PE 20:4_17:0

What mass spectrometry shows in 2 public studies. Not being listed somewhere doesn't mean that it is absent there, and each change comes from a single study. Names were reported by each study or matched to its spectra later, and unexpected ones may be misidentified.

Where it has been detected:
U2OS cells (Homo sapiens) — 1 study
CD8+ T cells (Mus musculus) — 1 study

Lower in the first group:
G6pd knockout vs G6pd control — activated splenic naive CD8+ T cells from male C57BL/6J mice, cultured with anti-CD3, anti-CD28 and IL-2 for 24 h — 1.5-fold (n=3)